**ANXA9 (Annexin A9), Homo sapiens [O76027]**

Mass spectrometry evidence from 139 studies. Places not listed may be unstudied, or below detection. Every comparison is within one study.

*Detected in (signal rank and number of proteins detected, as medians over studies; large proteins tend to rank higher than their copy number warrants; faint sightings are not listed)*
organotypic epidermis: no. 280 of 6700 (1 study)
skin organoid epidermis: no. 310 of 7100 (1 study)
amniotic fluid cells: no. 600 of 2700 (1 study)
skin: no. 990 of 5200 (3 studies, 650 to 1400)
stratum corneum: no. 1000 of 3500 (1 study)
Capan-2 cells: no. 1100 of 3600 (2 studies)
RERF-LC-KJ cells: no. 1100 of 3300 (1 study)
pancreas: no. 1600 of 5400 (2 studies, 1400 to 1700)
patient-derived tumoroids: no. 1800 of 6600 (1 study)
epidermis: no. 1000 of 2100 (2 studies, 630 to 1400)
HPAF-II cells: no. 1400 of 3800 (2 studies, 1400 to 1500)
BT-20 cells: no. 1800 of 6000 (2 studies, 1300 to 2400)
OE19 cells: no. 1400 of 3200 (1 study)
thyroid gland: no. 1700 of 4100 (2 studies, 1600 to 1700)
exocrine pancreas: no. 2200 of 6700 (1 study)
ocular surface: no. 1100 of 1600 (1 study)
prostate cancer organoids: no. 2300 of 7100 (1 study)
tonsil: no. 2000 of 5000 (1 study)
Calu-3 cells (Homo sapiens with Severe acute respiratory syndrome coronavirus 2): no. 2500 of 7400 (4 studies, 1600 to 2700)
Calu-3 cells: no. 2600 of 7400 (2 studies, 2500 to 2600)
MDA-MB-415 cells: no. 2000 of 4000 (1 study)
T47D cells: no. 1900 of 3800 (5 studies, 1500 to 2600)
esophageal epithelium: no. 1600 of 2500 (1 study)
esophagus: no. 2000 of 3800 (2 studies, 960 to 3000)
hepatocytes: no. 2000 of 3800 (6 studies, 1600 to 2300)
MCF7 and T47D cells: no. 2900 of 7400 (1 study)
placenta barrier model: no. 2800 of 7000 (1 study)
kidney tubules: no. 2400 of 5000 (1 study)
small airway: no. 1700 of 2600 (1 study)
Panc 10.05 cells: no. 2500 of 5500 (1 study)
OE33 cells: no. 2400 of 4600 (2 studies, 1700 to 3000)
exocrine pancreas parenchyma: no. 2700 of 5900 (1 study)
Caco-2 cells (Homo sapiens with Severe acute respiratory syndrome coronavirus 2): no. 2600 of 5200 (3 studies, 2300 to 2900)
bile duct: no. 2500 of 4600 (1 study)
DLD-1 cells: no. 3300 of 7800 (4 studies, 1500 to 4500)
HaCaT cells: no. 3300 of 7500 (4 studies, 2700 to 3800)
LS1034 cells: no. 3400 of 7900 (1 study)
pancreatic duct-like organoids: no. 2500 of 4200 (1 study)
Caco-2 cells: no. 2600 of 4500 (3 studies, 2200 to 2800)
MCF7 cells: no. 3100 of 6600 (15 studies, middle half 2600 to 3400)
primary hepatocytes: no. 2800 of 5400 (2 studies, 2600 to 3100)
anterior lens capsule: no. 2900 of 5500 (1 study)
HCC1937 cells: no. 2500 of 4100 (1 study)
liver: no. 2800 of 4900 (15 studies, middle half 2300 to 3200)
bronchial epithelial cells (Homo sapiens with Severe acute respiratory syndrome-related coronavirus): no. 2900 of 5400 (1 study)
NCI-H1568 cells: no. 3400 of 7200 (1 study)
bronchial epithelial cells (Homo sapiens with Severe acute respiratory syndrome coronavirus 2): no. 3000 of 5400 (1 study)
HT-29 cells: no. 3900 of 9100 (3 studies, 3600 to 4300)
HaCaT cells (Homo sapiens with Human alphaherpesvirus 1): no. 3400 of 6600 (1 study)
honeycomb cyst airway: no. 2500 of 3500 (1 study)
liver spheroids: no. 3300 of 5900 (1 study)
kidney tubulointerstitium: no. 3600 of 6800 (1 study)
bronchial epithelial cells: no. 2900 of 4600 (2 studies, 2300 to 3500)
intestinal epithelial cell monolayers: no. 3200 of 5500 (1 study)
MCF10A cells: no. 3500 of 6300 (1 study)
SW620 cells: no. 3600 of 6500 (1 study)
MIA PaCa-2 cells: no. 3100 of 4900 (1 study)
kidney cortex: no. 3500 of 6200 (1 study)
Hs 578T cells: no. 3300 of 5500 (1 study)
nasal epithelium ALI culture: no. 2900 of 4300 (1 study)
pancreatic tumor: no. 4200 of 8200 (2 studies, 3900 to 4400)
nasal epithelium ALI culture (Homo sapiens with Severe acute respiratory syndrome coronavirus 2): no. 3000 of 4300 (1 study)
AGS cells: no. 3300 of 5300 (3 studies, 3300 to 4800)
NCI-H292 cells: no. 3600 of 6000 (1 study)
HPNE cells: no. 3300 of 4900 (1 study)
SU.86.86 cells: no. 4200 of 7900 (1 study)
pancreatic stroma: no. 3500 of 5300 (1 study)
Hep3B2.1-7 cells: no. 3900 of 6600 (1 study)
embryoid bodies: no. 4600 of 8900 (1 study)
MDA-MB-231 cells: no. 3900 of 6300 (2 studies, 3200 to 4600)
SCaBER cells: no. 3600 of 5400 (1 study)
induced hepatocytes: no. 3800 of 5900 (1 study)
breast: no. 4300 of 7300 (1 study)
head and neck squamous cell carcinoma tumor: no. 4900 of 9200 (1 study)
enteroids: no. 4100 of 6300 (1 study)
pancreatic islets: no. 3900 of 5800 (2 studies, 3000 to 4800)
colorectal cancer organoids: no. 4200 of 6200 (1 study)
transplanted colon organoids: no. 4400 of 6700 (1 study)
A431 cells: no. 4900 of 7900 (1 study)
SW1990 cells: no. 4700 of 7000 (1 study)
embryonic stem cells: no. 5900 of 8900 (1 study)
TT cells: no. 5600 of 8100 (1 study)
foreskin fibroblasts: no. 6000 of 8800 (1 study)
LS180 cells: no. 6700 of 11000 (1 study)
1321N1 cells: no. 6800 of 11000 (1 study)
prostate cancer cells: no. 6600 of 9600 (1 study)
colorectal tumor: no. 6800 of 10000 (1 study)

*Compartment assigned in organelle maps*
chromatin: CFBE41o- cells

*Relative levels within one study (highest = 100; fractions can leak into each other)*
HCC70 cells 100, MCF7 cells 98, SK-BR-3 cells 75, LCC2 cells 65, down to BT-549 cells 25
MCF7 cells 100, T47D cells 92, BT-20 cells 75, HCC1419 cells 59, down to HCC1143 cells 29
SUM185PE cells 100, HCC1937 cells 85, MDA-MB-453 cells 32, MDA-MB-468 cells 31, down to HCC2157 cells 20
hepatocytes 100
embryoid bodies 100, embryonic stem cells 50, foreskin fibroblasts 49
SU.86.86 cells 100, TT cells 36, COR-L24 cells 9
MCF7 cells 100, A431 cells 24
Panc 10.05 cells 100, SW1990 cells 23, HPAC cells 10, MIA PaCa-2 cells 1

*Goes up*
gefitinib (24 h) vs untreated, both with control siRNA [human A431 epidermoid carcinoma cells]: 1.4× (n=3)
gefitinib (48 h) vs untreated, both with control siRNA [human A431 epidermoid carcinoma cells]: 1.9× (n=3)
gefitinib (48 h) vs untreated, both with BCL6 siRNA [human A431 epidermoid carcinoma cells]: 1.8× (n=3)
DZNep vs vehicle, mock-infected [primary normal human bronchial epithelial cells (NHBE) grown in culture]: 2.9× (n=6)
DZNep vs vehicle, SARS-CoV infected [primary normal human bronchial epithelial cells (NHBE) grown in culture]: 2.2× (n=6)
DZNep vs vehicle, SARS-CoV-2 infected [primary normal human bronchial epithelial cells (NHBE) grown in culture]: 1.9× (n=6)
embryoid body differentiation vs undifferentiated stem cells [embryoid bodies differentiated from human HS980 embryonic stem cells vs human HS980 embryonic stem cells]: 2× (n=3)
Barrett's esophagus vs normal esophagus [esophageal biopsies from humans]: 19× (n=5)
induced hepatocytes vs iPSCs, both control [induced hepatocytes differentiated from human iPSCs in culture vs human induced pluripotent stem cells]: quantified only in iHep control (n=5)
day 17 of differentiation vs day 0 [human induced pluripotent stem cells differentiated into keratinocytes in culture]: 6.5× (n=5)
day 13 of differentiation vs day 0 iPSCs [human Ff-I01 iPSCs differentiated into hepatocyte-like cells in 2D culture]: 3× (n=3)
day 17 of differentiation vs day 0 iPSCs [human Ff-I01 iPSCs differentiated into hepatocyte-like cells in 2D culture]: 6× (n=2)
day 21 of differentiation vs day 0 iPSCs [human Ff-I01 iPSCs differentiated into hepatocyte-like cells in 2D culture]: 7.1× (n=3)
apical-out suspension culture vs Matrigel culture, both in differentiation medium for 6 days [human jejunal enteroids derived from adult stem cells]: 7.6× (n=4)
STARD7 shRNA knockdown vs control shRNA [human MCF7 breast cancer cells]: 2.7× (n=3)
day 59 duct-like organoids vs day 13 pancreatic progenitors [pancreatic cells differentiated in vitro from human embryonic stem cell line HUES8]: 3.6× (n=3)
5 uM brequinar (24 h) vs DMSO [human PaTu-8902 pancreatic cancer cells]: 1.6× (n=3)
500 nM brequinar (7 days) vs DMSO [human PaTu-8902 pancreatic cancer cells]: 2.4× (n=3)
5 uM brequinar (7 days) vs DMSO [human PaTu-8902 pancreatic cancer cells]: 3.6× (n=3)
hypoxia vs normoxia, both at pH 7.4 [human SW1222 colorectal cancer cells]: 2.1× (n=3)
hypoxia vs normoxia, both at pH 6.4 [human SW1222 colorectal cancer cells]: 2.5× (n=3)
acidic pH 6.4 vs pH 7.4, both in hypoxia [human SW1222 colorectal cancer cells]: 1.7× (n=3)
SW620 vs SW480 cells [human SW620 colorectal adenocarcinoma cells vs human SW480 colorectal adenocarcinoma cells]: 2.2× (n=3)
BAP1 overexpression vs control [trophoblast organoids derived from human trophoblast stem cells]: 1.9× (n=3)

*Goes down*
22Rv1 prostate cancer cells vs benign RWPE-1 cells, both in MEM [human 22Rv1 prostate cancer cells vs human RWPE-1 benign prostate epithelial cells]: quantified only in RWPE-1 MEM (n=3)
PNPLA3-I148M vs wild-type PNPLA3 [human Hep3B hepatoma cells with endogenous PNPLA3 (HiBiT-tagged)]: 1.3× (n=8)
lesional psoriasis skin vs healthy control skin [laser-microdissected inner epidermis (excluding stratum corneum) of human skin biopsies]: 1.6× (n=8)
passage 0 vs day 17 of differentiation [human induced pluripotent stem cells differentiated into keratinocytes in culture]: 8.8× (n=5)
basal-out suspension culture vs Matrigel culture, both in differentiation medium for 6 days [human jejunal enteroids derived from adult stem cells]: 2.8× (n=4)
hepatocellular carcinoma vs intrahepatic cholangiocarcinoma on normal liver [fresh-frozen tumour tissue from patients with liver or bile duct cancers]: 3× (n=6)
lymphocyte-rich hepatocellular carcinoma vs adjacent normal tissue [formalin-fixed paraffin-embedded liver tissue from patients with hepatocellular carcinoma]: 1.7× (n=13)
LNCaP prostate cancer cells vs benign RWPE-1 cells, both in MEM [human LNCaP prostate cancer cells vs human RWPE-1 benign prostate epithelial cells]: quantified only in RWPE-1 MEM (n=3)
squamous cell carcinoma vs adenocarcinoma [early-stage non-small cell lung cancer tumours]: 1.6× (n=32)
large cell neuroendocrine carcinoma vs adenocarcinoma [early-stage non-small cell lung cancer tumours]: 1.8× (n=10)
long-term estrogen-deprived (LTED) vs parental, both serum-starved and unstimulated [human MCF7 breast cancer cells]: 4.2× (n=3)
tamoxifen-resistant (TAMR) vs parental, both serum-starved and unstimulated [human MCF7 breast cancer cells]: 6× (n=3)
tamoxifen-resistant (TAMR) cells with 4-hydroxytamoxifen vs parental cells in normal medium [human MCF7 breast cancer cells]: 2.4× (n=3)
long-term estrogen deprivation vs parental regular medium [human MCF7 breast cancer cells]: 2.5× (n=3)
PC3 prostate cancer cells vs benign RWPE-1 cells, both in MEM [human PC3 prostate cancer cells vs human RWPE-1 benign prostate epithelial cells]: quantified only in RWPE-1 MEM (n=3)
KSFM vs MEM culture medium in RWPE-1 cells [human RWPE-1 benign prostate epithelial cells]: 1.8× (n=3)

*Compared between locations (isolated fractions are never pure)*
FOXJ1-positive vs FOXJ1-negative epithelium [laser-microdissected epithelial cells from human fallopian tube lesions and high-grade serous carcinoma]: 1.8× lower (n=25)
hepatic stellate cells vs hepatocytes [Homo sapiens]: quantified only in Hepatocytes (n=3)
liver sinusoidal endothelial cells vs hepatocytes [Homo sapiens]: quantified only in Hepatocytes (n=3)
islets vs exocrine tissue, non-pregnant [Homo sapiens]: 2.3× lower (n=6)